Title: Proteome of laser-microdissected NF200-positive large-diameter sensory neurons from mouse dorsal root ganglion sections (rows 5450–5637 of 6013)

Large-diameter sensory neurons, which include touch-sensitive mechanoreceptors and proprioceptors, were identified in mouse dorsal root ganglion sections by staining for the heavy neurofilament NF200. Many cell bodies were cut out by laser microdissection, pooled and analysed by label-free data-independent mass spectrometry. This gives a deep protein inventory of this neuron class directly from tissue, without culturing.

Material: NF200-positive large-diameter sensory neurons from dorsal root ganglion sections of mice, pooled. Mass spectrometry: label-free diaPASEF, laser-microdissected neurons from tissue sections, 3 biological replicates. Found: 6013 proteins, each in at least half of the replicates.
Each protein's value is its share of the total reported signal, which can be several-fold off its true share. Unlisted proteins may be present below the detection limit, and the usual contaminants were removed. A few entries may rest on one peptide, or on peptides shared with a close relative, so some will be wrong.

Rank	Gene	Protein id	Description	Abundance (ppm)	Seen in
5450	Rims1	Q99NE5	Regulating synaptic membrane exocytosis protein 1	14	3/3
5451	Q8BP99	Q8BP99	UPF0500 protein C1orf216 homolog	14	3/3
5452	Sh3bp5l	Q99LH9	SH3 domain-binding protein 5-like	14	3/3
5453	Unc119b	Q8C4B4	Protein unc-119 homolog B	14	3/3
5454	Mphosph10	Q810V0	U3 small nucleolar ribonucleoprotein protein MPP10	14	3/3
5455	Kcnip3	Q9QXT8	Calsenilin	14	3/3
5456	Utp15	Q8C7V3	U3 small nucleolar RNA-associated protein 15 homolog	14	3/3
5457	Nob1	Q8BW10	RNA-binding protein NOB1	14	2/3
5458	Pithd1	Q8BWR2	PITH domain-containing protein 1	14	3/3
5459	Tubal3	Q3UX10	Tubulin alpha chain-like 3	14	3/3
5460	Lmcd1	Q8VEE1	LIM and cysteine-rich domains protein 1	13	3/3
5461	Cfap184	Q9CR92	Cilia- and flagella-associated protein 184	13	3/3
5462	Exosc8	Q9D753	Exosome complex component RRP43	13	3/3
5463	Ap4e1	Q80V94	AP-4 complex subunit epsilon-1	13	3/3
5464	Srek1	Q8BZX4	Splicing regulatory glutamine/lysine-rich protein 1	13	2/3
5465	Pik3c2a	Q61194	Phosphatidylinositol 4-phosphate 3-kinase C2 domain-containing subunit alpha	13	3/3
5466	Hspa12b	Q9CZJ2	Heat shock 70 kDa protein 12B	13	3/3
5467	Wls	Q6DID7	Protein wntless homolog	13	3/3
5468	Cic	Q924A2	Protein capicua homolog	13	3/3
5469	Xab2	Q9DCD2	Pre-mRNA-splicing factor SYF1	13	3/3
5470	Znf622	Q91VY9	Cytoplasmic 60S subunit biogenesis factor ZNF622	13	3/3
5471	Kirrel1	Q80W68	Kin of IRRE-like protein 1	13	3/3
5472	Ptdss2	Q9Z1X2	Phosphatidylserine synthase 2	13	3/3
5473	Mapkapk2	P49138	MAP kinase-activated protein kinase 2	13	3/3
5474	Nop53	Q8BK35	Ribosome biogenesis protein NOP53	13	3/3
5475	Nrm	Q8VC65	Nurim	13	3/3
5476	Wdr75	Q3U821	WD repeat-containing protein 75	13	2/3
5477	Bccip	Q9CWI3	BRCA2 and CDKN1A-interacting protein	13	3/3
5478	Nfat5	Q9WV30	Nuclear factor of activated T-cells 5	13	3/3
5479	Pla2g6	P97819	85/88 kDa calcium-independent phospholipase A2	13	3/3
5480	Rbmx2	Q8R0F5	RNA-binding motif protein, X-linked 2	13	3/3
5481	Ccdc74a	E9Q9U8	Coiled-coil domain containing 74A	13	3/3
5482	Ppp1r10	Q80W00	Serine/threonine-protein phosphatase 1 regulatory subunit 10	13	3/3
5483	H1f10	A0A991ENW0	H1.10 linker histone	13	3/3
5484	Slc23a2	Q9EPR4	Solute carrier family 23 member 2	13	3/3
5485	Wac	Q924H7	WW domain-containing adapter protein with coiled-coil	13	3/3
5486	Slc25a30	Q9CR58	Kidney mitochondrial carrier protein 1	13	3/3
5487	Serpina3n	Q91WP6	Serine protease inhibitor A3N	13	3/3
5488	Glmp	Q9JHJ3	Glycosylated lysosomal membrane protein	13	3/3
5489	Phkg2	Q9DB30	Phosphorylase b kinase gamma catalytic chain, liver/testis isoform	13	3/3
5490	Pcdhga4	Q91XY4	Protocadherin gamma-A4	13	3/3
5491	Fra10ac1	Q8BP78	Protein FRA10AC1 homolog	13	3/3
5492	Diaph1	O08808	Protein diaphanous homolog 1	13	3/3
5493	Kcnq2	Q9Z351	Potassium voltage-gated channel subfamily KQT member 2	13	3/3
5494	Gpm6a	P35802	Neuronal membrane glycoprotein M6-a	13	3/3
5495	Bend6	Q6PFX2	BEN domain-containing protein 6	13	3/3
5496	Disp3	A3KFU9	Protein dispatched homolog 3	13	3/3
5497	Prkcq	Q02111	Protein kinase C theta type	13	3/3
5498	Smyd3	Q9CWR2	Histone-lysine N-methyltransferase SMYD3	13	3/3
5499	Shroom2	A2ALU4	Protein Shroom2	13	3/3
5500	Rcor1	Q8CFE3	REST corepressor 1	13	3/3
5501	Hpdl	Q8K248	4-hydroxyphenylpyruvate dioxygenase-like protein	13	2/3
5502	Fhod3	Q76LL6	FH1/FH2 domain-containing protein 3	13	3/3
5503	Xylt2	Q9EPL0	Xylosyltransferase 2	13	3/3
5504	Pogz	Q8BZH4	Pogo transposable element with ZNF domain	13	3/3
5505	Usp30	Q3UN04	Ubiquitin carboxyl-terminal hydrolase 30	13	3/3
5506	Thoc5	Q8BKT7	THO complex subunit 5 homolog	13	3/3
5507	Mmtag2	Q99LX5	Multiple myeloma tumor-associated protein 2 homolog	13	3/3
5508	Mul1	Q8VCM5	Mitochondrial ubiquitin ligase activator of NFKB 1	13	3/3
5509	Vhl	P40338	von Hippel-Lindau disease tumor suppressor	13	3/3
5510	Traf3	Q60803	TNF receptor-associated factor 3	13	3/3
5511	Egfr	Q01279	Epidermal growth factor receptor	13	3/3
5512	Pet117	P0DJF2	Protein PET117 homolog, mitochondrial	13	3/3
5513	Upf2	A2AT37	Regulator of nonsense transcripts 2	13	3/3
5514	Zmat3	O54836	Zinc finger matrin-type protein 3	13	3/3
5515	Fibp	Q9JI19	Acidic fibroblast growth factor intracellular-binding protein	13	3/3
5516	Epm2a	Q9WUA5	Laforin	13	3/3
5517	Nme3	Q9WV85	Nucleoside diphosphate kinase 3	13	3/3
5518	Stard3	Q61542	StAR-related lipid transfer protein 3	13	3/3
5519	Efr3a	Q8BG67	Protein EFR3 homolog A	13	3/3
5520	Kcnab1	P63143	Voltage-gated potassium channel subunit beta-1	13	3/3
5521	Phf3	B2RQG2	PHD finger protein 3	13	3/3
5522	Tctn1	Q8BZ64	Tectonic-1	13	3/3
5523	Trim33	Q99PP7	E3 ubiquitin-protein ligase TRIM33	13	3/3
5524	Csrp2	P97314	Cysteine and glycine-rich protein 2	13	3/3
5525	Rab34	Q64008	Ras-related protein Rab-34	13	3/3
5526	Plekha2	Q9ERS5	Pleckstrin homology domain-containing family A member 2	13	3/3
5527	Nptx2	O70340	Neuronal pentraxin-2	13	3/3
5528	Clvs1	Q9D4C9	Clavesin-1	13	3/3
5529	St3gal6	Q8VIB3	Type 2 lactosamine alpha-2,3-sialyltransferase	13	3/3
5530	Ccdc137	Q8R0K4	Coiled-coil domain-containing protein 137	13	3/3
5531	Dph2	Q9CR25	2-(3-amino-3-carboxypropyl)histidine synthase subunit 2	13	3/3
5532	Klf13	Q9JJZ6	Krueppel-like factor 13	13	3/3
5533	Tspan3	Q9QY33	Tetraspanin-3	13	3/3
5534	Mylk	Q6PDN3	Myosin light chain kinase, smooth muscle	13	2/3
5535	Lrrk2	Q5S006	Leucine-rich repeat serine/threonine-protein kinase 2	13	3/3
5536	Myl9	Q9CQ19	Myosin regulatory light polypeptide 9	13	2/3
5537	Naglu	O88325	Alpha-N-acetylglucosaminidase	13	3/3
5538	Btaf1	E9QAE3	B-TFIID TATA-box binding protein associated factor 1	13	3/3
5539	Trmt5	Q9D0C4	tRNA (guanine(37)-N(1))-methyltransferase	13	3/3
5540	Ifitm2	Q99J93	Interferon-induced transmembrane protein 2	13	3/3
5541	Pias1/Pias2	O88907	E3 SUMO-protein ligase PIAS1	13	3/3
5542	Nop14	Q8R3N1	Nucleolar protein 14	13	3/3
5543	Exosc4	Q921I9	Exosome complex component RRP41	13	3/3
5544	Oxsm	Q9D404	3-oxoacyl-[acyl-carrier-protein] synthase, mitochondrial	13	3/3
5545	Mex3d	Q3UE17	RNA-binding protein MEX3D	12	3/3
5546	Rpia	P47968	Ribose-5-phosphate isomerase	12	3/3
5547	Dennd1a	Q8K382	DENN domain-containing protein 1A	12	3/3
5548	Zer1	Q80ZJ6	Protein zer-1 homolog	12	3/3
5549	Lyar	Q08288	Cell growth-regulating nucleolar protein	12	3/3
5550	Cldn1	O88551	Claudin-1	12	3/3
5551	Osbpl5	Q9ER64	Oxysterol-binding protein-related protein 5	12	3/3
5552	B4galt3	Q91YY2	Beta-1,4-galactosyltransferase 3	12	3/3
5553	Xiap	Q60989	E3 ubiquitin-protein ligase XIAP	12	3/3
5554	S100a1	P56565	Protein S100-A1	12	3/3
5555	Ptn	P63089	Pleiotrophin	12	3/3
5556	Mzt1	Q8BUR9	Mitotic-spindle organizing protein 1	12	2/3
5557	Stx16	Q8BVI5	Syntaxin-16	12	3/3
5558	Arfrp1	Q8BXL7	ADP-ribosylation factor-related protein 1	12	3/3
5559	Flnc	Q8VHX6	Filamin-C	12	3/3
5560	Mcm3ap	Q9WUU9	Germinal-center associated nuclear protein	12	3/3
5561	Tkfc	Q8VC30	Triokinase/FMN cyclase	12	3/3
5562	Scrn2	Q8VCA8	Secernin-2	12	3/3
5563	Plekhm2	Q80TQ5	Pleckstrin homology domain-containing family M member 2	12	3/3
5564	F12	Q80YC5	Coagulation factor XII	12	3/3
5565	Cdk12	Q14AX6	Cyclin-dependent kinase 12	12	3/3
5566	Sin3b	Q62141	Paired amphipathic helix protein Sin3b	12	3/3
5567	Aif1	O70200	Allograft inflammatory factor 1	12	3/3
5568	Aspn	Q99MQ4	Asporin	12	2/3
5569	Cox7a1	P56392	Cytochrome c oxidase subunit 7A1, mitochondrial	12	3/3
5570	Ttc27	Q8CD92	Tetratricopeptide repeat protein 27	12	3/3
5571	Rit1	P70426	GTP-binding protein Rit1	12	3/3
5572	Bltp2	Q5SYL3	Bridge-like lipid transfer protein family member 2	12	3/3
5573	Arl15	Q8BGR6	ADP-ribosylation factor-like protein 15	12	3/3
5574	Dmap1	Q9JI44	DNA methyltransferase 1-associated protein 1	12	3/3
5575	Mtrf1l	Q8BJU9	Peptide chain release factor 1-like, mitochondrial	12	3/3
5576	Usp38	Q8BW70	Ubiquitin carboxyl-terminal hydrolase 38	12	3/3
5577	Rfc3	Q8R323	Replication factor C subunit 3	12	3/3
5578	Znf687	Q9D2D7	Zinc finger protein 687	12	3/3
5579	Wdr55	Q9CX97	WD repeat-containing protein 55	12	3/3
5580	Nhp2	Q9CRB2	H/ACA ribonucleoprotein complex subunit 2	12	3/3
5581	Dnmt1	P13864	DNA (cytosine-5)-methyltransferase 1	12	2/3
5582	Rilpl1	Q9JJC6	RILP-like protein 1	12	3/3
5583	Zmym2	Q9CU65	Zinc finger MYM-type protein 2	12	3/3
5584	Ubp1	Q811S7	Upstream-binding protein 1	12	3/3
5585	Sdhaf1	Q3U276	Succinate dehydrogenase assembly factor 1, mitochondrial	12	3/3
5586	Rhof	Q8BYP3	Rho-related GTP-binding protein RhoF	12	3/3
5587	Snca	O55042	Alpha-synuclein	12	3/3
5588	Ifitm3	Q9CQW9	Interferon-induced transmembrane protein 3	12	3/3
5589	Upf3b	Q3ULL6	UPF3 regulator of nonsense transcripts homolog B (yeast)	12	3/3
5590	Pgk2	P09041	Phosphoglycerate kinase 2	12	3/3
5591	Brd2	Q7JJ13	Bromodomain-containing protein 2	12	3/3
5592	Decr2	Q9WV68	Peroxisomal 2,4-dienoyl-CoA reductase [(3E)-enoyl-CoA-producing]	12	3/3
5593	Arl6	O88848	ADP-ribosylation factor-like protein 6	12	3/3
5594	Smcr8	Q3UMB5	Guanine nucleotide exchange protein SMCR8	12	3/3
5595	Hook2	Q7TMK6	Protein Hook homolog 2	12	3/3
5596	Gbp6	A0A0G2JDV3	Guanylate-binding protein 6	12	2/3
5597	Rrp9	Q91WM3	U3 small nucleolar RNA-interacting protein 2	12	3/3
5598	Snx32	Q80ZJ7	Sorting nexin-32	12	3/3
5599	Dgcr8	Q9EQM6	Microprocessor complex subunit DGCR8	12	2/3
5600	Plekho2	Q8K124	Pleckstrin homology domain-containing family O member 2	12	3/3
5601	Mppe1	Q80XL7	Metallophosphoesterase 1	12	3/3
5602	Ptpn6	P29351	Tyrosine-protein phosphatase non-receptor type 6	12	2/3
5603	Tmem231	Q3U284	Transmembrane protein 231	12	3/3
5604	Baz1b	Q9Z277	Tyrosine-protein kinase BAZ1B	12	3/3
5605	Ssna1	Q9JJ94	Microtubule nucleation factor SSNA1	12	3/3
5606	Chn2	Q80XD1	Beta-chimaerin	12	3/3
5607	Ap3b1	Q9Z1T1	AP-3 complex subunit beta-1	12	3/3
5608	Scyl3	Q9DBQ7	Protein-associating with the carboxyl-terminal domain of ezrin	12	3/3
5609	Kcna3	P16390	Potassium voltage-gated channel subfamily A member 3	12	3/3
5610	Fam117b	Q3U3E2	Protein FAM117B	12	3/3
5611	Vamp3	P63024	Vesicle-associated membrane protein 3	12	3/3
5612	Tmem129	Q8K304	E3 ubiquitin-protein ligase TM129	12	3/3
5613	Lzts1	P60853	Leucine zipper putative tumor suppressor 1	12	3/3
5614	Cep97	Q9CZ62	Centrosomal protein of 97 kDa	12	3/3
5615	Zrsr2/Zrsr2-ps1	Q62377	U2 small nuclear ribonucleoprotein auxiliary factor 35 kDa subunit-related protein 2	12	3/3
5616	Kcna6	Q61923	Potassium voltage-gated channel subfamily A member 6	12	3/3
5617	Tmem249	A0A2R8VHF7	Cation channel sperm-associated auxiliary subunit TMEM249	12	3/3
5618	Tlk1	Q8C0V0	Serine/threonine-protein kinase tousled-like 1	11	3/3
5619	Tsc22d2	E9Q7M2	TSC22 domain family protein 2	11	2/3
5620	Glrx2	Q923X4	Glutaredoxin-2, mitochondrial	11	3/3
5621	Ptprg	Q05909	Receptor-type tyrosine-protein phosphatase gamma	11	2/3
5622	Bmerb1	Q8R1Y2	bMERB domain-containing protein 1	11	3/3
5623	Smarcd3	Q6P9Z1	SWI/SNF-related matrix-associated actin-dependent regulator of chromatin subfamily D member 3	11	3/3
5624	Faxc	Q3UMF9	Failed axon connections homolog	11	3/3
5625	Eif1a	Q60872	Eukaryotic translation initiation factor 1A	11	3/3
5626	Fbxo6	Q9QZN4	F-box only protein 6	11	3/3
5627	Lrch1	P62046	Leucine-rich repeat and calponin homology domain-containing protein 1	11	3/3
5628	Zmat4	Q8BZ94	Zinc finger matrin-type protein 4	11	2/3
5629	Pik3r2	O08908	Phosphatidylinositol 3-kinase regulatory subunit beta	11	2/3
5630	Srebf2	Q3U1N2	Sterol regulatory element-binding protein 2	11	3/3
5631	Glyr1	Q922P9	Cytokine-like nuclear factor N-PAC	11	3/3
5632	Pgap4	Q91YV9	GPI-N-acetylgalactosamine transferase PGAP4	11	3/3
5633	B3galnt1	Q920V1	UDP-GalNAc:beta-1,3-N-acetylgalactosaminyltransferase 1	11	3/3
5634	Arhgap31	A6X8Z5	Rho GTPase-activating protein 31	11	3/3
5635	Msh2	P43247	DNA mismatch repair protein Msh2	11	3/3
5636	Hmg20a	Q9DC33	High mobility group protein 20A	11	3/3
5637	Arhgef2	Q60875	Rho guanine nucleotide exchange factor 2	11	3/3